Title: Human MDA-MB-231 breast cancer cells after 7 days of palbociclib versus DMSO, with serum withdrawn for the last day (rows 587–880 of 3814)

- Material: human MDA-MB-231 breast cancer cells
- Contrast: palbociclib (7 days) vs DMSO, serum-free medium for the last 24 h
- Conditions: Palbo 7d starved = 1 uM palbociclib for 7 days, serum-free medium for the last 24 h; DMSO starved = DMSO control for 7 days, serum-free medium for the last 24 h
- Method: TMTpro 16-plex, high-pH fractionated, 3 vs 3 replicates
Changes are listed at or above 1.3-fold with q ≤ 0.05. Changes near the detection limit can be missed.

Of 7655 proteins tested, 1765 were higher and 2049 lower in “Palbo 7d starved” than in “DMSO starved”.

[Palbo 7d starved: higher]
- LAMP2 (Lysosome-associated membrane glycoprotein 2) | 2x, 3/3 agree
- LRP1 (Prolow-density lipoprotein receptor-related protein 1) | 2x, 3/3 agree
- HSD17B12 (Very-long-chain 3-oxoacyl-CoA reductase) | 2x, 3/3 agree
- RAB27B (Ras-related protein Rab-27B) | 2x, 3/3 agree
- CYB5A (Cytochrome b5) | 2x, 3/3 agree
- LIMCH1 (LIM and calponin homology domains-containing protein 1) | 2x, 3/3 agree
- AKR1B1 (Aldo-keto reductase family 1 member B1) | 2x, 3/3 agree
- ANXA4 (Annexin A4) | 1.9x, 3/3 agree
- RAB6B (Ras-related protein Rab-6B) | 1.9x, 3/3 agree
- IL13RA1 (Interleukin-13 receptor subunit alpha-1) | 1.9x, 3/3 agree
- ITM2B (Integral membrane protein 2B) | 1.9x, 3/3 agree
- LAMP1 (Lysosome-associated membrane glycoprotein 1) | 1.9x, 3/3 agree
- TAX1BP1 (Tax1-binding protein 1) | 1.9x, 3/3 agree
- OCC1 (Overexpressed in colon carcinoma 1 protein) | 1.9x, 3/3 agree
- CORO1B (Coronin-1B) | 1.9x, 3/3 agree
- TMED5 (Transmembrane emp24 domain-containing protein 5) | 1.9x, 3/3 agree
- PAPSS2 (Bifunctional 3'-phosphoadenosine 5'-phosphosulfate synthase 2) | 1.9x, 3/3 agree
- MMAB (Corrinoid adenosyltransferase MMAB) | 1.9x, 3/3 agree
- SPATA20 (Spermatogenesis-associated protein 20) | 1.9x, 3/3 agree
- TRADD (Tumor necrosis factor receptor type 1-associated DEATH domain protein) | 1.9x, 3/3 agree
- COL4A1 (Collagen alpha-1(IV) chain) | 1.9x, 3/3 agree
- P4HB (Protein disulfide-isomerase) | 1.9x, 3/3 agree
- LYPLAL1 (Lysophospholipase-like protein 1) | 1.9x, 3/3 agree
- SLC8B1 (Mitochondrial sodium/calcium exchanger protein) | 1.9x, 3/3 agree
- REEP5 (Receptor expression-enhancing protein 5) | 1.9x, 3/3 agree
- GPX1 (Glutathione peroxidase 1) | 1.9x, 3/3 agree
- TNFSF15 (Tumor necrosis factor ligand superfamily member 15) | 1.9x, 3/3 agree
- LAMTOR3 (Ragulator complex protein LAMTOR3) | 1.9x, 3/3 agree
- NPEPPS (Puromycin-sensitive aminopeptidase) | 1.9x, 3/3 agree
- ANXA2 (Annexin A2) | 1.9x, 3/3 agree
- PC (Pyruvate carboxylase, mitochondrial) | 1.9x, 3/3 agree
- PLXNA3 (Plexin-A3) | 1.9x, 3/3 agree
- RHBDF2 (Inactive rhomboid protein 2) | 1.9x, 3/3 agree
- SEC31A (Protein transport protein Sec31A) | 1.9x, 3/3 agree
- CPT2 (Carnitine O-palmitoyltransferase 2, mitochondrial) | 1.9x, 3/3 agree
- ISG15 (Ubiquitin-like protein ISG15) | 1.9x, 3/3 agree
- DSP (Desmoplakin) | 1.9x, 3/3 agree
- LLGL2 (LLGL scribble cell polarity complex component 2) | 1.9x, 3/3 agree
- SLC67A1 (Solute carrier family 67 member A1) | 1.9x, 3/3 agree
- IL1RAP (Interleukin-1 receptor accessory protein) | 1.9x, 3/3 agree
- C4A (Complement C4-A) | 1.9x, 3/3 agree
- HFE (Hereditary hemochromatosis protein) | 1.9x, 3/3 agree
- IFI30 (Gamma-interferon-inducible lysosomal thiol reductase) | 1.9x, 3/3 agree
- PLD1 (Phospholipase D1) | 1.9x, 3/3 agree
- LPCAT4 (Lysophospholipid acyltransferase LPCAT4) | 1.9x, 3/3 agree
- DECR1 (2,4-dienoyl-CoA reductase [(3E)-enoyl-CoA-producing], mitochondrial) | 1.9x, 3/3 agree
- EPS8L2 (Epidermal growth factor receptor kinase substrate 8-like protein 2) | 1.9x, 3/3 agree
- FRMD8 (FERM domain-containing protein 8) | 1.9x, 3/3 agree
- CPOX (Oxygen-dependent coproporphyrinogen-III oxidase, mitochondrial) | 1.9x, 3/3 agree
- CERCAM (Inactive glycosyltransferase 25 family member 3) | 1.9x, 3/3 agree
- LGALS3 (Galectin-3) | 1.9x, 3/3 agree
- KDELR1 (ER lumen protein-retaining receptor 1) | 1.9x, 3/3 agree
- CAT (Catalase) | 1.9x, 3/3 agree
- PLA2G15 (Lysosomal phospholipase A and acyltransferase) | 1.9x, 3/3 agree
- TMEM104 (Transmembrane protein 104) | 1.9x, 3/3 agree
- PCBD1 (Pterin-4-alpha-carbinolamine dehydratase) | 1.9x, 3/3 agree
- TNIK (TRAF2 and NCK-interacting protein kinase) | 1.9x, 3/3 agree
- CISD1 (CDGSH iron-sulfur domain-containing protein 1) | 1.9x, 3/3 agree
- HSD17B4 (Peroxisomal multifunctional enzyme type 2) | 1.9x, 3/3 agree
- CD22 (B-cell receptor CD22) | 1.9x, 3/3 agree
- IFIT1 (Antiviral innate immune response effector IFIT1) | 1.9x, 3/3 agree
- MPZL1 (Myelin protein zero-like protein 1) | 1.9x, 3/3 agree
- MYL9 (Myosin regulatory light polypeptide 9) | 1.9x, 3/3 agree
- PTX3 (Pentraxin-related protein PTX3) | 1.9x, 3/3 agree
- STAT2 (Signal transducer and activator of transcription 2) | 1.9x, 3/3 agree
- COX7A2 (Cytochrome c oxidase subunit 7A2, mitochondrial) | 1.9x, 3/3 agree
- VKORC1 (Vitamin K epoxide reductase complex subunit 1) | 1.9x, 3/3 agree
- HMGA2 (High mobility group protein HMGI-C) | 1.9x, 3/3 agree
- ATP6V0D1 (V-type proton ATPase subunit d 1) | 1.9x, 3/3 agree
- NPC1 (NPC intracellular cholesterol transporter 1) | 1.9x, 3/3 agree
- IVD (Isovaleryl-CoA dehydrogenase, mitochondrial) | 1.9x, 3/3 agree
- TIMP3 (Metalloproteinase inhibitor 3) | 1.9x, 3/3 agree
- PPP1R7 (Protein phosphatase 1 regulatory subunit 7) | 1.9x, 3/3 agree
- GSTM3 (Glutathione S-transferase Mu 3) | 1.9x, 3/3 agree
- CTSB (Cathepsin B) | 1.9x, 3/3 agree
- CDC42BPA (Serine/threonine-protein kinase MRCK alpha) | 1.9x, 3/3 agree
- ENDOG (Endonuclease G, mitochondrial) | 1.9x, 3/3 agree
- GNPTAB (N-acetylglucosamine-1-phosphotransferase subunits alpha/beta) | 1.9x, 3/3 agree
- SERINC3 (Serine incorporator 3) | 1.9x, 3/3 agree
- TMEM181 (Transmembrane protein 181) | 1.9x, 3/3 agree
- MXRA8 (Matrix remodeling-associated protein 8) | 1.9x, 3/3 agree
- PLEKHB2 (Pleckstrin homology domain-containing family B member 2) | 1.9x, 3/3 agree
- CALD1 (Caldesmon) | 1.9x, 3/3 agree
- SKIC3 (Superkiller complex protein 3) | 1.9x, 3/3 agree
- STUB1 (E3 ubiquitin-protein ligase CHIP) | 1.9x, 3/3 agree
- CACNA2D1 (Voltage-dependent calcium channel subunit alpha-2/delta-1) | 1.9x, 3/3 agree
- MBOAT7 (Membrane-bound acylglycerophosphatidylinositol O-acyltransferase MBOAT7) | 1.9x, 3/3 agree
- OSMR (Oncostatin-M-specific receptor subunit beta) | 1.9x, 3/3 agree
- PLIN3 (Perilipin-3) | 1.9x, 3/3 agree
- ARL8B (ADP-ribosylation factor-like protein 8B) | 1.9x, 3/3 agree
- MAPK8IP3 (C-Jun-amino-terminal kinase-interacting protein 3) | 1.9x, 3/3 agree
- GLMP (Glycosylated lysosomal membrane protein) | 1.9x, 3/3 agree
- PPIC (Peptidyl-prolyl cis-trans isomerase C) | 1.9x, 3/3 agree
- CD74 (HLA class II histocompatibility antigen gamma chain) | 1.9x, 3/3 agree
- NIPSNAP3A (Protein NipSnap homolog 3A) | 1.9x, 3/3 agree
- ACAD11 (Acyl-CoA dehydrogenase family member 11) | 1.9x, 3/3 agree
- PODXL (Podocalyxin) | 1.8x, 3/3 agree
- NUBPL (Iron-sulfur cluster transfer protein NUBPL) | 1.8x, 3/3 agree
- HEXB (Beta-hexosaminidase subunit beta) | 1.8x, 3/3 agree
- DNASE1L1 (Deoxyribonuclease-1-like 1) | 1.8x, 3/3 agree
- PRDX6 (Peroxiredoxin-6) | 1.8x, 3/3 agree
- GALM (Galactose mutarotase) | 1.8x, 3/3 agree
- DHRS7 (Dehydrogenase/reductase SDR family member 7) | 1.8x, 3/3 agree
- ERP44 (Endoplasmic reticulum resident protein 44) | 1.8x, 3/3 agree
- SDSL (Serine dehydratase-like) | 1.8x, 3/3 agree
- MAN2B2 (Epididymis-specific alpha-mannosidase) | 1.8x, 3/3 agree
- TOM1 (Target of Myb1 membrane trafficking protein) | 1.8x, 3/3 agree
- LRP10 (Low-density lipoprotein receptor-related protein 10) | 1.8x, 3/3 agree
- AMPD2 (AMP deaminase 2) | 1.8x, 3/3 agree
- RNF13 (E3 ubiquitin-protein ligase RNF13) | 1.8x, 3/3 agree
- CLTB (Clathrin light chain B) | 1.8x, 3/3 agree
- CSRP1 (Cysteine and glycine-rich protein 1) | 1.8x, 3/3 agree
- MEAK7 (MTOR-associated protein MEAK7) | 1.8x, 3/3 agree
- SIAE (Sialate O-acetylesterase) | 1.8x, 3/3 agree
- MT-CO2 (Cytochrome c oxidase subunit 2) | 1.8x, 3/3 agree
- ITGB2 (Integrin beta-2) | 1.8x, 3/3 agree
- FASN (Fatty acid synthase) | 1.8x, 3/3 agree
- GFUS (GDP-L-fucose synthase) | 1.8x, 3/3 agree
- CAPRIN2 (Caprin-2) | 1.8x, 3/3 agree
- ARHGAP24 (Rho GTPase-activating protein 24) | 1.8x, 3/3 agree
- GNPDA2 (Glucosamine-6-phosphate deaminase 2) | 1.8x, 3/3 agree
- STAT6 (Signal transducer and activator of transcription 6) | 1.8x, 3/3 agree
- PGM2L1 (Glucose 1,6-bisphosphate synthase) | 1.8x, 3/3 agree
- OXSM (3-oxoacyl-[acyl-carrier-protein] synthase, mitochondrial) | 1.8x, 3/3 agree
- CMC1 (COX assembly mitochondrial protein homolog) | 1.8x, 3/3 agree
- ACOX3 (Peroxisomal acyl-coenzyme A oxidase 3) | 1.8x, 3/3 agree
- GFM2 (Ribosome-releasing factor 2, mitochondrial) | 1.8x, 3/3 agree
- LGMN (Legumain) | 1.8x, 3/3 agree
- CD9 (CD9 antigen) | 1.8x, 3/3 agree
- GALNT5 (Polypeptide N-acetylgalactosaminyltransferase 5) | 1.8x, 3/3 agree
- AHCYL2 (Adenosylhomocysteinase 3) | 1.8x, 3/3 agree
- ACSL3 (Fatty acid CoA ligase Acsl3) | 1.8x, 3/3 agree
- VAMP8 (Vesicle-associated membrane protein 8) | 1.8x, 3/3 agree
- MVK (Mevalonate kinase) | 1.8x, 3/3 agree
- CCND1 (G1/S-specific cyclin-D1) | 1.8x, 3/3 agree
- NBR1 (Next to BRCA1 gene 1 protein) | 1.8x, 3/3 agree
- ARMCX3 (Armadillo repeat-containing X-linked protein 3) | 1.8x, 3/3 agree
- NPEPL1 (Probable aminopeptidase NPEPL1) | 1.8x, 3/3 agree
- RRAS (Ras-related protein R-Ras) | 1.8x, 3/3 agree
- FBN1 (Fibrillin-1) | 1.8x, 3/3 agree
- ATP13A2 (Polyamine-transporting ATPase 13A2) | 1.8x, 3/3 agree
- DGLUCY (D-glutamate cyclase, mitochondrial) | 1.8x, 3/3 agree
- WASF3 (Actin-binding protein WASF3) | 1.8x, 3/3 agree
- SNTB1 (Beta-1-syntrophin) | 1.8x, 3/3 agree
- SLC7A5 (Large neutral amino acids transporter small subunit 1) | 1.8x, 3/3 agree
- ITPKC (Inositol-trisphosphate 3-kinase C) | 1.8x, 3/3 agree
- ACSL5 (Long-chain-fatty-acid--CoA ligase 5) | 1.8x, 3/3 agree

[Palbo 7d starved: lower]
- KNL1 (Outer kinetochore KNL1 complex subunit KNL1) | 2.2x, 3/3 agree
- PHF19 (PHD finger protein 19) | 2.2x, 3/3 agree
- NOSIP (Nitric oxide synthase-interacting protein) | 2.2x, 3/3 agree
- FAM32A (Protein FAM32A) | 2.2x, 3/3 agree
- CWC27 (Spliceosome-associated protein CWC27 homolog) | 2.2x, 3/3 agree
- NSMCE1 (Non-structural maintenance of chromosomes element 1 homolog) | 2.2x, 3/3 agree
- CDKAL1 (Threonylcarbamoyladenosine tRNA methylthiotransferase) | 2.2x, 3/3 agree
- RRP7A (Ribosomal RNA-processing protein 7 homolog A) | 2.2x, 3/3 agree
- UTP20 (Small subunit processome component 20 homolog) | 2.2x, 3/3 agree
- PPP2R1B (Serine/threonine-protein phosphatase 2A 65 kDa regulatory subunit A beta isoform) | 2.2x, 3/3 agree
- ABT1 (Activator of basal transcription 1) | 2.2x, 3/3 agree
- BRCA1 (Breast cancer type 1 susceptibility protein) | 2.2x, 3/3 agree
- RFC1 (Replication factor C subunit 1) | 2.2x, 3/3 agree
- RBL1 (Retinoblastoma-like protein 1) | 2.2x, 3/3 agree
- ZGPAT (Zinc finger CCCH-type with G patch domain-containing protein) | 2.2x, 3/3 agree
- EXOSC8 (Exosome complex component RRP43) | 2.2x, 3/3 agree
- ACTL6A (Actin-like protein 6A) | 2.2x, 3/3 agree
- NOLC1 (Nucleolar and coiled-body phosphoprotein 1) | 2.2x, 3/3 agree
- EED (Polycomb protein EED) | 2.2x, 3/3 agree
- ING3 (Inhibitor of growth protein 3) | 2.2x, 3/3 agree
- BAZ1A (Bromodomain adjacent to zinc finger domain protein 1A) | 2.2x, 3/3 agree
- TOX2 (TOX high mobility group box family member 2) | 2.2x, 3/3 agree
- FEN1 (Flap endonuclease 1) | 2.2x, 3/3 agree
- PHF20L1 (PHD finger protein 20-like protein 1) | 2.2x, 3/3 agree
- TSR1 (Pre-rRNA-processing protein TSR1 homolog) | 2.1x, 3/3 agree
- SKA2 (Spindle and kinetochore-associated protein 2) | 2.1x, 3/3 agree
- LRR1 (Leucine-rich repeat protein 1) | 2.1x, 3/3 agree
- POLE4 (DNA polymerase epsilon subunit 4) | 2.1x, 3/3 agree
- RFC5 (Replication factor C subunit 5) | 2.1x, 3/3 agree
- NFYC (Nuclear transcription factor Y subunit gamma) | 2.1x, 3/3 agree
- NAGS (N-acetylglutamate synthase, mitochondrial) | 2.1x, 3/3 agree
- CENPK (Centromere protein K) | 2.1x, 3/3 agree
- POLD2 (DNA polymerase delta subunit 2) | 2.1x, 3/3 agree
- PDS5A (Sister chromatid cohesion protein PDS5 homolog A) | 2.1x, 3/3 agree
- PHF10 (PHD finger protein 10) | 2.1x, 3/3 agree
- SCAF4 (SR-related and CTD-associated factor 4) | 2.1x, 3/3 agree
- NFIC (Nuclear factor 1 C-type) | 2.1x, 3/3 agree
- WAPL (Wings apart-like protein homolog) | 2.1x, 3/3 agree
- RCOR1 (REST corepressor 1) | 2.1x, 3/3 agree
- DCUN1D5 (DCN1-like protein 5) | 2.1x, 3/3 agree
- CDT1 (DNA replication factor Cdt1) | 2.1x, 3/3 agree
- GPKOW (G-patch domain and KOW motifs-containing protein) | 2.1x, 3/3 agree
- GINS1 (DNA replication complex GINS protein PSF1) | 2.1x, 3/3 agree
- CBX3 (Chromobox protein homolog 3) | 2.1x, 3/3 agree
- EXOSC1 (Exosome complex component CSL4) | 2.1x, 3/3 agree
- TFAP4 (Transcription factor AP-4) | 2.1x, 3/3 agree
- BACC1 (BPTF-associated chromatin complex component 1) | 2.1x, 3/3 agree
- DDB2 (DNA damage-binding protein 2) | 2.1x, 3/3 agree
- POLE3 (DNA polymerase epsilon subunit 3) | 2.1x, 3/3 agree
- TCHP (Trichoplein keratin filament-binding protein) | 2.1x, 3/3 agree
- EPC2 (Enhancer of polycomb homolog 2) | 2.1x, 3/3 agree
- H2AX (Histone H2AX) | 2.1x, 3/3 agree
- PNISR (Arginine/serine-rich protein PNISR) | 2.1x, 3/3 agree
- RBIS (Ribosomal biogenesis factor) | 2.1x, 3/3 agree
- BRD4 (Bromodomain-containing protein 4) | 2.1x, 3/3 agree
- SMTN (Smoothelin) | 2.1x, 3/3 agree
- SFPQ (Splicing factor, proline- and glutamine-rich) | 2.1x, 3/3 agree
- IMP4 (U3 small nucleolar ribonucleoprotein protein IMP4) | 2.1x, 3/3 agree
- SAP30BP (SAP30-binding protein) | 2.1x, 3/3 agree
- ASTE1 (Single-strand DNA endonuclease ASTE1) | 2.1x, 3/3 agree
- MUTYH (Adenine DNA glycosylase) | 2.1x, 3/3 agree
- IFI44 (Interferon-induced protein 44) | 2.1x, 3/3 agree
- CHD4 (Chromodomain-helicase-DNA-binding protein 4) | 2.1x, 3/3 agree
- SMC6 (Structural maintenance of chromosomes protein 6) | 2.1x, 3/3 agree
- BUD23 (18S rRNA (guanine-N(7))-methyltransferase) | 2.1x, 3/3 agree
- ASF1A (Histone chaperone ASF1A) | 2.1x, 3/3 agree
- NUFIP1 (FMR1-interacting protein NUFIP1) | 2.1x, 3/3 agree
- DHX16 (Pre-mRNA-splicing factor ATP-dependent RNA helicase DHX16) | 2.1x, 3/3 agree
- BTG3 (Protein BTG3) | 2.1x, 3/3 agree
- MDP1 (Magnesium-dependent phosphatase 1) | 2.1x, 3/3 agree
- CWC22 (Pre-mRNA-splicing factor CWC22 homolog) | 2.1x, 3/3 agree
- IRF2BPL (Probable E3 ubiquitin-protein ligase IRF2BPL) | 2.1x, 3/3 agree
- FRA10AC1 (Protein FRA10AC1) | 2.1x, 3/3 agree
- ZEB1 (Zinc finger E-box-binding homeobox 1) | 2.1x, 3/3 agree
- NOL10 (Nucleolar protein 10) | 2.1x, 3/3 agree
- NOP14 (Nucleolar protein 14) | 2.1x, 3/3 agree
- ELAC2 (Zinc phosphodiesterase ELAC protein 2) | 2.1x, 3/3 agree
- PDLIM3 (PDZ and LIM domain protein 3) | 2.1x, 3/3 agree
- NRM (Nurim) | 2.1x, 3/3 agree
- SAP30 (Histone deacetylase complex subunit SAP30) | 2.1x, 3/3 agree
- MPHOSPH6 (M-phase phosphoprotein 6) | 2.1x, 3/3 agree
- RCC2 (Protein RCC2) | 2.1x, 3/3 agree
- YY1 (Transcriptional repressor protein YY1) | 2.1x, 3/3 agree
- ZBTB2 (Zinc finger and BTB domain-containing protein 2) | 2.1x, 3/3 agree
- PPP4R3B (Serine/threonine-protein phosphatase 4 regulatory subunit 3B) | 2.1x, 3/3 agree
- ZNF280D (Zinc finger protein 280D) | 2.1x, 3/3 agree
- EYA3 (Protein phosphatase EYA3) | 2.1x, 3/3 agree
- RPA1 (Replication protein A 70 kDa DNA-binding subunit) | 2.1x, 3/3 agree
- NAT10 (RNA cytidine acetyltransferase) | 2.1x, 3/3 agree
- PPWD1 (Peptidylprolyl isomerase domain and WD repeat-containing protein 1) | 2.1x, 3/3 agree
- KMT2C (Histone-lysine N-methyltransferase 2C) | 2.1x, 3/3 agree
- PAPOLG (Poly(A) polymerase gamma) | 2.1x, 3/3 agree
- MTA2 (Metastasis-associated protein MTA2) | 2.1x, 3/3 agree
- CDC73 (Parafibromin) | 2.1x, 3/3 agree
- USP36 (Ubiquitin carboxyl-terminal hydrolase 36) | 2.1x, 3/3 agree
- CHRAC1 (Chromatin accessibility complex protein 1) | 2.1x, 3/3 agree
- HJURP (Holliday junction recognition protein) | 2.1x, 3/3 agree
- NCAPD3 (Condensin-2 complex subunit D3) | 2.1x, 3/3 agree
- BCCIP (BRCA2 and CDKN1A-interacting protein) | 2.1x, 3/3 agree
- CENPC (Centromere protein C) | 2.1x, 3/3 agree
- RBBP7 (Histone-binding protein RBBP7) | 2x, 3/3 agree
- CBX2 (Chromobox protein homolog 2) | 2x, 3/3 agree
- PQBP1 (Polyglutamine-binding protein 1) | 2x, 3/3 agree
- PHLDA1 (Pleckstrin homology-like domain family A member 1) | 2x, 3/3 agree
- KIF20B (Kinesin-like protein KIF20B) | 2x, 3/3 agree
- FBXL6 (F-box/LRR-repeat protein 6) | 2x, 3/3 agree
- DNAJC17 (DnaJ homolog subfamily C member 17) | 2x, 3/3 agree
- RNF169 (E3 ubiquitin-protein ligase RNF169) | 2x, 3/3 agree
- JADE2 (E3 ubiquitin-protein ligase Jade-2) | 2x, 3/3 agree
- USF2 (Upstream stimulatory factor 2) | 2x, 3/3 agree
- PHAX (Phosphorylated adapter RNA export protein) | 2x, 3/3 agree
- CDC5L (Cell division cycle 5-like protein) | 2x, 3/3 agree
- GTF3C3 (General transcription factor 3C polypeptide 3) | 2x, 3/3 agree
- EXOSC7 (Exosome complex component RRP42) | 2x, 3/3 agree
- KDM2A (Lysine-specific demethylase 2A) | 2x, 3/3 agree
- TIPIN (TIMELESS-interacting protein) | 2x, 3/3 agree
- GATAD2B (Transcriptional repressor p66-beta) | 2x, 3/3 agree
- ZFX (Zinc finger X-chromosomal protein) | 2x, 3/3 agree
- CEP97 (Centrosomal protein of 97 kDa) | 2x, 3/3 agree
- PRPF38B (Pre-mRNA-splicing factor 38B) | 2x, 3/3 agree
- HNRNPDL (Heterogeneous nuclear ribonucleoprotein D-like) | 2x, 3/3 agree
- MORF4L1 (Mortality factor 4-like protein 1) | 2x, 3/3 agree
- SPAG7 (Sperm-associated antigen 7) | 2x, 3/3 agree
- ZCCHC9 (Zinc finger CCHC domain-containing protein 9) | 2x, 3/3 agree
- TIA1 (Cytotoxic granule associated RNA binding protein TIA1) | 2x, 3/3 agree
- STEEP1 (STING ER exit protein) | 2x, 3/3 agree
- NSUN5 (28S rRNA (cytosine-C(5))-methyltransferase) | 2x, 3/3 agree
- EXOSC9 (Exosome complex component RRP45) | 2x, 3/3 agree
- SPIN1 (Spindlin-1) | 2x, 3/3 agree
- CABLES2 (CDK5 and ABL1 enzyme substrate 2) | 2x, 3/3 agree
- PHF2 (Lysine-specific demethylase PHF2) | 2x, 3/3 agree
- SYF2 (Pre-mRNA-splicing factor SYF2) | 2x, 3/3 agree
- JMJD1C (Probable JmjC domain-containing histone demethylation protein 2C) | 2x, 3/3 agree
- MRFAP1 (MORF4 family-associated protein 1) | 2x, 3/3 agree
- GTF3C6 (General transcription factor 3C polypeptide 6) | 2x, 3/3 agree
- ARL13B (ADP-ribosylation factor-like protein 13B) | 2x, 3/3 agree
- HMMR (Hyaluronan mediated motility receptor) | 2x, 3/3 agree
- SAAL1 (Protein SAAL1) | 2x, 3/3 agree
- RPS19BP1 (Active regulator of SIRT1) | 2x, 3/3 agree
- ZNF581 (Zinc finger protein 581) | 2x, 3/3 agree
- ISY1 (Pre-mRNA-splicing factor ISY1 homolog) | 2x, 3/3 agree
- MAD2L2 (Mitotic spindle assembly checkpoint protein MAD2B) | 2x, 3/3 agree
- RUNX1 (Runt-related transcription factor 1) | 2x, 3/3 agree
- ALYREF (THO complex subunit 4) | 2x, 3/3 agree
- TOP1 (DNA topoisomerase 1) | 2x, 3/3 agree
- RBM28 (RNA-binding protein 28) | 2x, 3/3 agree
- PHF6 (PHD finger protein 6) | 2x, 3/3 agree